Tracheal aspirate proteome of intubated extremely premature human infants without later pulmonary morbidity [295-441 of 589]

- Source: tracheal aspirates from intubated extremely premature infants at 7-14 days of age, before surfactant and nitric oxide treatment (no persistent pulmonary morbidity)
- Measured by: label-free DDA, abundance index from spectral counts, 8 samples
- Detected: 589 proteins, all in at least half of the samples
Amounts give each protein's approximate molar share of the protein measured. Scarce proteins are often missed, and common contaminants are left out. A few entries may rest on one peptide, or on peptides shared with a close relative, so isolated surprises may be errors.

{"symbol": "PSMA6", "description": "Proteasome subunit alpha type-6", "share (ppm)": 650, "detected in": "7/8"}
{"symbol": "GNB2", "description": "Guanine nucleotide-binding protein G(I)/G(S)/G(T) subunit beta-2", "share (ppm)": 650, "detected in": "7/8"}
{"symbol": "FBP1", "description": "Fructose-1,6-bisphosphatase 1", "share (ppm)": 640, "detected in": "8/8"}
{"symbol": "IDH1", "description": "Isocitrate dehydrogenase [NADP] cytoplasmic", "share (ppm)": 640, "detected in": "8/8"}
{"symbol": "PYCARD", "description": "Apoptosis-associated speck-like protein containing a CARD", "share (ppm)": 640, "detected in": "8/8"}
{"symbol": "ALDH3B1", "description": "Aldehyde dehydrogenase family 3 member B1", "share (ppm)": 630, "detected in": "7/8"}
{"symbol": "SAA1", "description": "Serum amyloid A-1 protein", "share (ppm)": 610, "detected in": "5/8"}
{"symbol": "CORO1A", "description": "Coronin-1A", "share (ppm)": 610, "detected in": "7/8"}
{"symbol": "IQGAP1", "description": "Ras GTPase-activating-like protein IQGAP1", "share (ppm)": 600, "detected in": "8/8"}
{"symbol": "BANF1", "description": "Barrier-to-autointegration factor", "share (ppm)": 600, "detected in": "7/8"}
{"symbol": "ARPC2", "description": "Actin-related protein 2/3 complex subunit 2", "share (ppm)": 590, "detected in": "7/8"}
{"symbol": "TPM1", "description": "Tropomyosin alpha-1 chain", "share (ppm)": 590, "detected in": "7/8"}
{"symbol": "FLNA", "description": "Filamin-A", "share (ppm)": 590, "detected in": "8/8"}
{"symbol": "HSP90AA4P", "description": "Putative heat shock protein HSP 90-alpha A4", "share (ppm)": 590, "detected in": "8/8"}
{"symbol": "ARF4", "description": "ADP-ribosylation factor 4", "share (ppm)": 590, "detected in": "6/8"}
{"symbol": "ELANE", "description": "Neutrophil elastase", "share (ppm)": 580, "detected in": "4/8"}
{"symbol": "PRSS8", "description": "Prostasin", "share (ppm)": 580, "detected in": "8/8"}
{"symbol": "HSP90AB4P", "description": "Putative heat shock protein HSP 90-beta 4", "share (ppm)": 580, "detected in": "8/8"}
{"symbol": "CTSZ", "description": "Cathepsin Z", "share (ppm)": 580, "detected in": "6/8"}
{"symbol": "FN1", "description": "Fibronectin", "share (ppm)": 580, "detected in": "8/8"}
{"symbol": "F11R", "description": "Junctional adhesion molecule A", "share (ppm)": 570, "detected in": "6/8"}
{"symbol": "RNH1", "description": "Ribonuclease inhibitor", "share (ppm)": 560, "detected in": "8/8"}
{"symbol": "GDI1", "description": "Rab GDP dissociation inhibitor alpha", "share (ppm)": 560, "detected in": "7/8"}
{"symbol": "STMN1", "description": "Stathmin", "share (ppm)": 560, "detected in": "6/8"}
{"symbol": "HNRNPA1", "description": "Heterogeneous nuclear ribonucleoprotein A1", "share (ppm)": 540, "detected in": "8/8"}
{"symbol": "GPC4", "description": "Glypican-4", "share (ppm)": 530, "detected in": "6/8"}
{"symbol": "AFM", "description": "Afamin", "share (ppm)": 530, "detected in": "8/8"}
{"symbol": "MUC1", "description": "Mucin-1", "share (ppm)": 530, "detected in": "8/8"}
{"symbol": "PCBP1", "description": "Poly(rC)-binding protein 1", "share (ppm)": 530, "detected in": "8/8"}
{"symbol": "ALDOC", "description": "Fructose-bisphosphate aldolase C", "share (ppm)": 530, "detected in": "8/8"}
{"symbol": "GLO1", "description": "Lactoylglutathione lyase", "share (ppm)": 520, "detected in": "7/8"}
{"symbol": "GNB1", "description": "Guanine nucleotide-binding protein G(I)/G(S)/G(T) subunit beta-1", "share (ppm)": 520, "detected in": "7/8"}
{"symbol": "AGR2", "description": "Anterior gradient protein 2 homolog", "share (ppm)": 510, "detected in": "5/8"}
{"symbol": "DYNLL1", "description": "Dynein light chain 1, cytoplasmic", "share (ppm)": 510, "detected in": "5/8"}
{"symbol": "ANXA6", "description": "Annexin A6", "share (ppm)": 500, "detected in": "6/8"}
{"symbol": "SPARCL1", "description": "SPARC-like protein 1", "share (ppm)": 500, "detected in": "5/8"}
{"symbol": "ACTN2", "description": "Alpha-actinin-2", "share (ppm)": 500, "detected in": "8/8"}
{"symbol": "OLFM4", "description": "Olfactomedin-4", "share (ppm)": 490, "detected in": "5/8"}
{"symbol": "HSPA6", "description": "Heat shock 70 kDa protein 6", "share (ppm)": 490, "detected in": "6/8"}
{"symbol": "RHOA", "description": "Transforming protein RhoA", "share (ppm)": 490, "detected in": "6/8"}
{"symbol": "MARCKS", "description": "Myristoylated alanine-rich C-kinase substrate", "share (ppm)": 480, "detected in": "8/8"}
{"symbol": "SLC34A2", "description": "Sodium-dependent phosphate transport protein 2B", "share (ppm)": 470, "detected in": "8/8"}
{"symbol": "GGH", "description": "Gamma-glutamyl hydrolase", "share (ppm)": 470, "detected in": "8/8"}
{"symbol": "ALCAM", "description": "CD166 antigen", "share (ppm)": 460, "detected in": "7/8"}
{"symbol": "SOD3", "description": "Extracellular superoxide dismutase [Cu-Zn]", "share (ppm)": 460, "detected in": "6/8"}
{"symbol": "PLTP", "description": "Phospholipid transfer protein", "share (ppm)": 460, "detected in": "7/8"}
{"symbol": "MMP9", "description": "Matrix metalloproteinase-9", "share (ppm)": 450, "detected in": "5/8"}
{"symbol": "SOD2", "description": "Superoxide dismutase [Mn], mitochondrial", "share (ppm)": 450, "detected in": "5/8"}
{"symbol": "PRDX3", "description": "Thioredoxin-dependent peroxide reductase, mitochondrial", "share (ppm)": 450, "detected in": "5/8"}
{"symbol": "HMGB2", "description": "High mobility group protein B2", "share (ppm)": 450, "detected in": "6/8"}
{"symbol": "PSMB4", "description": "Proteasome subunit beta type-4", "share (ppm)": 450, "detected in": "6/8"}
{"symbol": "LSP1", "description": "Lymphocyte-specific protein 1", "share (ppm)": 450, "detected in": "6/8"}
{"symbol": "SRI", "description": "Sorcin", "share (ppm)": 450, "detected in": "5/8"}
{"symbol": "PSMA2", "description": "Proteasome subunit alpha type-2", "share (ppm)": 440, "detected in": "7/8"}
{"symbol": "GMFG", "description": "Glia maturation factor gamma", "share (ppm)": 440, "detected in": "4/8"}
{"symbol": "TPT1", "description": "Translationally-controlled tumor protein", "share (ppm)": 440, "detected in": "7/8"}
{"symbol": "HP", "description": "Haptoglobin", "share (ppm)": 440, "detected in": "4/8"}
{"symbol": "BCAM", "description": "Basal cell adhesion molecule", "share (ppm)": 440, "detected in": "7/8"}
{"symbol": "ACTR2", "description": "Actin-related protein 2", "share (ppm)": 430, "detected in": "8/8"}
{"symbol": "SPARC", "description": "SPARC", "share (ppm)": 430, "detected in": "5/8"}
{"symbol": "SERPINA6", "description": "Corticosteroid-binding globulin", "share (ppm)": 420, "detected in": "7/8"}
{"symbol": "GNG12", "description": "Guanine nucleotide-binding protein G(I)/G(S)/G(O) subunit gamma-12", "share (ppm)": 420, "detected in": "4/8"}
{"symbol": "TUBB6", "description": "Tubulin beta-6 chain", "share (ppm)": 420, "detected in": "6/8"}
{"symbol": "MDH2", "description": "Malate dehydrogenase, mitochondrial", "share (ppm)": 410, "detected in": "6/8"}
{"symbol": "IGHV3-33", "description": "Immunoglobulin heavy variable 3-33", "share (ppm)": 410, "detected in": "4/8"}
{"symbol": "MTPN", "description": "Myotrophin", "share (ppm)": 400, "detected in": "5/8"}
{"symbol": "SDC1", "description": "Syndecan-1", "share (ppm)": 400, "detected in": "8/8"}
{"symbol": "HEBP2", "description": "Heme-binding protein 2", "share (ppm)": 400, "detected in": "7/8"}
{"symbol": "ANXA11", "description": "Annexin A11", "share (ppm)": 400, "detected in": "6/8"}
{"symbol": "HSPD1", "description": "60 kDa heat shock protein, mitochondrial", "share (ppm)": 390, "detected in": "6/8"}
{"symbol": "SPINT1", "description": "Kunitz-type protease inhibitor 1", "share (ppm)": 390, "detected in": "8/8"}
{"symbol": "HSP90B1", "description": "Endoplasmin", "share (ppm)": 390, "detected in": "6/8"}
{"symbol": "RAB1A", "description": "Ras-related protein Rab-1A", "share (ppm)": 390, "detected in": "5/8"}
{"symbol": "C2", "description": "Complement C2", "share (ppm)": 390, "detected in": "7/8"}
{"symbol": "PSME1", "description": "Proteasome activator complex subunit 1", "share (ppm)": 370, "detected in": "8/8"}
{"symbol": "HDGF", "description": "Hepatoma-derived growth factor", "share (ppm)": 370, "detected in": "6/8"}
{"symbol": "PDIA6", "description": "Protein disulfide-isomerase A6", "share (ppm)": 370, "detected in": "7/8"}
{"symbol": "S100A4", "description": "Protein S100-A4", "share (ppm)": 370, "detected in": "4/8"}
{"symbol": "PROS1", "description": "Vitamin K-dependent protein S", "share (ppm)": 370, "detected in": "7/8"}
{"symbol": "ARPC3", "description": "Actin-related protein 2/3 complex subunit 3", "share (ppm)": 370, "detected in": "5/8"}
{"symbol": "C16orf89", "description": "UPF0764 protein C16orf89", "share (ppm)": 370, "detected in": "6/8"}
{"symbol": "DSTN", "description": "Destrin", "share (ppm)": 370, "detected in": "5/8"}
{"symbol": "KLK10", "description": "Kallikrein-10", "share (ppm)": 370, "detected in": "7/8"}
{"symbol": "RAC2", "description": "Ras-related C3 botulinum toxin substrate 2", "share (ppm)": 370, "detected in": "6/8"}
{"symbol": "RAN", "description": "GTP-binding nuclear protein Ran", "share (ppm)": 360, "detected in": "5/8"}
{"symbol": "APOC3", "description": "Apolipoprotein C-III", "share (ppm)": 350, "detected in": "5/8"}
{"symbol": "HEXB", "description": "Beta-hexosaminidase subunit beta", "share (ppm)": 350, "detected in": "8/8"}
{"symbol": "SPP1", "description": "Osteopontin", "share (ppm)": 350, "detected in": "5/8"}
{"symbol": "CFHR1", "description": "Complement factor H-related protein 1", "share (ppm)": 350, "detected in": "8/8"}
{"symbol": "PSMA3", "description": "Proteasome subunit alpha type-3", "share (ppm)": 350, "detected in": "5/8"}
{"symbol": "CAMP", "description": "Cathelicidin antimicrobial peptide", "share (ppm)": 340, "detected in": "4/8"}
{"symbol": "UBA1", "description": "Ubiquitin-like modifier-activating enzyme 1", "share (ppm)": 340, "detected in": "8/8"}
{"symbol": "HNRNPD", "description": "Heterogeneous nuclear ribonucleoprotein D0", "share (ppm)": 330, "detected in": "8/8"}
{"symbol": "HMGB1", "description": "High mobility group protein B1", "share (ppm)": 330, "detected in": "4/8"}
{"symbol": "CAPNS1", "description": "Calpain small subunit 1", "share (ppm)": 330, "detected in": "6/8"}
{"symbol": "GCA", "description": "Grancalcin", "share (ppm)": 320, "detected in": "4/8"}
{"symbol": "RPLP0", "description": "Large ribosomal subunit protein uL10", "share (ppm)": 320, "detected in": "7/8"}
{"symbol": "MNDA", "description": "Myeloid cell nuclear differentiation antigen", "share (ppm)": 320, "detected in": "5/8"}
{"symbol": "CD14", "description": "Monocyte differentiation antigen CD14", "share (ppm)": 320, "detected in": "5/8"}
{"symbol": "ITIH4", "description": "Inter-alpha-trypsin inhibitor heavy chain H4", "share (ppm)": 310, "detected in": "7/8"}
{"symbol": "PLS1", "description": "Plastin-1", "share (ppm)": 310, "detected in": "7/8"}
{"symbol": "CTSG", "description": "Cathepsin G", "share (ppm)": 310, "detected in": "4/8"}
{"symbol": "ST13", "description": "Hsc70-interacting protein", "share (ppm)": 310, "detected in": "7/8"}
{"symbol": "HNRNPC", "description": "Heterogeneous nuclear ribonucleoproteins C1/C2", "share (ppm)": 310, "detected in": "7/8"}
{"symbol": "PSMB3", "description": "Proteasome subunit beta type-3", "share (ppm)": 300, "detected in": "4/8"}
{"symbol": "AGER", "description": "Advanced glycosylation end product-specific receptor", "share (ppm)": 300, "detected in": "5/8"}
{"symbol": "PGC", "description": "Gastricsin", "share (ppm)": 300, "detected in": "6/8"}
{"symbol": "CD44", "description": "CD44 antigen", "share (ppm)": 300, "detected in": "8/8"}
{"symbol": "VCL", "description": "Vinculin", "share (ppm)": 300, "detected in": "7/8"}
{"symbol": "SET", "description": "Protein SET", "share (ppm)": 300, "detected in": "5/8"}
{"symbol": "CCL15", "description": "C-C motif chemokine 15", "share (ppm)": 300, "detected in": "5/8"}
{"symbol": "APOC1", "description": "Apolipoprotein C-I", "share (ppm)": 300, "detected in": "4/8"}
{"symbol": "ACTN3", "description": "Alpha-actinin-3", "share (ppm)": 300, "detected in": "7/8"}
{"symbol": "C1R", "description": "Complement C1r subcomponent", "share (ppm)": 300, "detected in": "7/8"}
{"symbol": "ALPL", "description": "Alkaline phosphatase, tissue-nonspecific isozyme", "share (ppm)": 290, "detected in": "6/8"}
{"symbol": "NCL", "description": "Nucleolin", "share (ppm)": 290, "detected in": "7/8"}
{"symbol": "B4GALT1", "description": "Beta-1,4-galactosyltransferase 1", "share (ppm)": 290, "detected in": "5/8"}
{"symbol": "NPM1", "description": "Nucleophosmin", "share (ppm)": 290, "detected in": "5/8"}
{"symbol": "CHI3L1", "description": "Chitinase-3-like protein 1", "share (ppm)": 290, "detected in": "5/8"}
{"symbol": "RAC3", "description": "Ras-related C3 botulinum toxin substrate 3", "share (ppm)": 290, "detected in": "6/8"}
{"symbol": "ARPC4", "description": "Actin-related protein 2/3 complex subunit 4", "share (ppm)": 290, "detected in": "5/8"}
{"symbol": "CD163", "description": "Scavenger receptor cysteine-rich type 1 protein M130", "share (ppm)": 290, "detected in": "6/8"}
{"symbol": "WDR1", "description": "WD repeat-containing protein 1", "share (ppm)": 290, "detected in": "7/8"}
{"symbol": "UGP2", "description": "UTP--glucose-1-phosphate uridylyltransferase", "share (ppm)": 290, "detected in": "7/8"}
{"symbol": "TXNDC17", "description": "Thioredoxin domain-containing protein 17", "share (ppm)": 280, "detected in": "4/8"}
{"symbol": "ANP32A", "description": "Acidic leucine-rich nuclear phosphoprotein 32 family member A", "share (ppm)": 280, "detected in": "6/8"}
{"symbol": "ARPC1B", "description": "Actin-related protein 2/3 complex subunit 1B", "share (ppm)": 280, "detected in": "6/8"}
{"symbol": "FREM2", "description": "FRAS1-related extracellular matrix protein 2", "share (ppm)": 280, "detected in": "7/8"}
{"symbol": "SCARB2", "description": "Lysosome membrane protein 2", "share (ppm)": 280, "detected in": "7/8"}
{"symbol": "C1S", "description": "Complement C1s subcomponent", "share (ppm)": 280, "detected in": "7/8"}
{"symbol": "PDIA4", "description": "Protein disulfide-isomerase A4", "share (ppm)": 270, "detected in": "6/8"}
{"symbol": "TGFBI", "description": "Transforming growth factor-beta-induced protein ig-h3", "share (ppm)": 270, "detected in": "5/8"}
{"symbol": "SUSD2", "description": "Sushi domain-containing protein 2", "share (ppm)": 270, "detected in": "8/8"}
{"symbol": "RPS3", "description": "Small ribosomal subunit protein uS3", "share (ppm)": 260, "detected in": "5/8"}
{"symbol": "PTGDS", "description": "Prostaglandin-H2 D-isomerase", "share (ppm)": 250, "detected in": "6/8"}
{"symbol": "G6PD", "description": "Glucose-6-phosphate 1-dehydrogenase", "share (ppm)": 250, "detected in": "5/8"}
{"symbol": "C1QC", "description": "Complement C1q subcomponent subunit C", "share (ppm)": 250, "detected in": "4/8"}
{"symbol": "PTGES3", "description": "Prostaglandin E synthase 3", "share (ppm)": 250, "detected in": "4/8"}
{"symbol": "APEX1", "description": "DNA repair nuclease/redox regulator APEX1", "share (ppm)": 250, "detected in": "7/8"}
{"symbol": "PSMB1", "description": "Proteasome subunit beta type-1", "share (ppm)": 250, "detected in": "4/8"}
{"symbol": "CTSS", "description": "Cathepsin S", "share (ppm)": 240, "detected in": "7/8"}
{"symbol": "PRKCSH", "description": "Glucosidase 2 subunit beta", "share (ppm)": 240, "detected in": "6/8"}
{"symbol": "PLD3", "description": "5'-3' exonuclease PLD3", "share (ppm)": 240, "detected in": "5/8"}
{"symbol": "CD36", "description": "Platelet glycoprotein 4", "share (ppm)": 240, "detected in": "5/8"}
{"symbol": "CLIC5", "description": "Chloride intracellular channel protein 5", "share (ppm)": 240, "detected in": "5/8"}
{"symbol": "EIF4A1", "description": "Eukaryotic initiation factor 4A-I", "share (ppm)": 240, "detected in": "6/8"}
{"symbol": "STEAP4", "description": "Metalloreductase STEAP4", "share (ppm)": 240, "detected in": "6/8"}